== CELE_Y38F2AR.12 (5-oxoprolinase) in Caenorhabditis elegans [A0A9S2] ==

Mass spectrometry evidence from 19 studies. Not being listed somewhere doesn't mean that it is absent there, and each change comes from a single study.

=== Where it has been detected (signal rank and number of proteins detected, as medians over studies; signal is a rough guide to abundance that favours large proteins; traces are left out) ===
  young adult; no. 940 of 5200 (2 studies, 690 to 1200)
  dauer larva; no. 900 of 3100 (1 study)
  larva; no. 1200 of 3300 (1 study)
  whole animal; no. 1500 of 4700 (4 studies, 1200 to 1700)
  whole organism; no. 1600 of 4500 (5 studies, 1200 to 2800)
  whole body; no. 2000 of 5100 (4 studies, 1200 to 2500)

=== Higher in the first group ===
  added Sip1 vs no added chaperone, in insoluble fraction of lysate from non-synchronized hsp-17 deletion Caenorhabditis elegans heated at 37 °C: 2-fold (n=4)
  daf-2(e1370) vs wild type, both at day 15 of adulthood, in whole adult C. elegans worms: 1.9-fold (n=4)

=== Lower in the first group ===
  added Sip1 vs no added chaperone, in soluble fraction of lysate from non-synchronized hsp-17 deletion Caenorhabditis elegans heated at 37 °C: 1.6-fold (n=4)
  added Hsp16.2 vs no added chaperone, in insoluble fraction of lysate from non-synchronized hsp-17 deletion Caenorhabditis elegans heated at 37 °C: 5.4-fold (n=4)
  200 µg/mL silica nanoparticles vs water mock control, in whole 4-day-old adult Caenorhabditis elegans EG1285 unc-47p::GFP GABAergic reporter worms: 2.5-fold (n=6)

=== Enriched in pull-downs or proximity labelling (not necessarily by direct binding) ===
  Hsp16.2 pull-down vs pre-immune serum control, at 20 °C, in antiserum co-immunoprecipitations from lysate of mixed-stage Caenorhabditis elegans worms: 3.5-fold (n=3)
  Sip1 pull-down vs pre-immune serum control, at 37 °C, in antiserum co-immunoprecipitations from lysate of mixed-stage Caenorhabditis elegans worms: 3.8-fold (n=3)
  Hsp16.2 pull-down vs pre-immune serum control, at 37 °C, in antiserum co-immunoprecipitations from lysate of mixed-stage Caenorhabditis elegans worms: 4.4-fold (n=3)